## UFD2, E4 ubiquitin-protein ligase UFD2, Saccharomyces cerevisiae

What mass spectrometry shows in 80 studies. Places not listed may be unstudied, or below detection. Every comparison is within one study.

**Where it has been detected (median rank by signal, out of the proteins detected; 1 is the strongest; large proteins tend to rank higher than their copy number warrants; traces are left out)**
• cultured cells; rank 1200 of 3200 (71 studies, middle half 880 to 1400)
• meiotic cells; rank 1100 of 2600 (1 study)
• colonies; rank 1700 of 2500 (1 study)

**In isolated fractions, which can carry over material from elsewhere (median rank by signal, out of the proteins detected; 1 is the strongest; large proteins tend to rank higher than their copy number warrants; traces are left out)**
• cultured cells, chromatin; rank 800 of 4600 (1 study)
• cultured cells, nucleus; rank 830 of 3300 (1 study)
• cultured cells, carbonate-washed membranes; rank 820 of 2900 (1 study)
• cultured cells, crude membranes; rank 930 of 3500 (1 study)

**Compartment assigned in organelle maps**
• cytosol; yeast cells

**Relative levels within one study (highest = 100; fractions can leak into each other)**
• fractions of cultured cells: whole 100, carbonate-washed membranes 67, ER membranes, Rtn1 immunoisolation 62, crude membranes 56
• fractions of cultured cells: cytosol 100, 6,000 g pellet 58, 12,000 g pellet 46, 3,000 g pellet 44, down to 78,000 g pellet 11

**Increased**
• soluble fraction of Saccharomyces cerevisiae cultures | 37 °C for 30 min then recovery at 25 °C vs 25 °C | 2.2× (n=3)
• Saccharomyces cerevisiae cells | 37 °C for 60 min vs 25 °C, Hsf1-depleted Msn2/4-deleted cells | 1.8× (n=3)
• Saccharomyces cerevisiae cells | Hsf1 depletion with Msn2/Msn4 deletion vs wild type, at 37 °C for 60 min | 2.1× (n=3)
• mitochondria isolated from Saccharomyces cerevisiae YPH499 cells | 37 °C vs 23 °C in wild type | 1.9× (n=4)

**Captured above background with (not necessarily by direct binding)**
• anti-ALFA pull-downs from Saccharomyces cerevisiae cells | ALFA-tagged Lcb1 lacking transmembrane helix 1 pull-down vs untagged control pull-down | 2× (n=3)